Glycine max LOC100792879 Epimerase domain-containing protein

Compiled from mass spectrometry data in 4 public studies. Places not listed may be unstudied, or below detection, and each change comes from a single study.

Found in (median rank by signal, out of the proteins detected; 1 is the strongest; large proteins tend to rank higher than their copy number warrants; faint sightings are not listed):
• leaf  rank 880 of 4500 (2 studies, 660 to 1100)
• root  rank 1400 of 5500 (1 study)
• tofu  rank 860 of 1300 (1 study)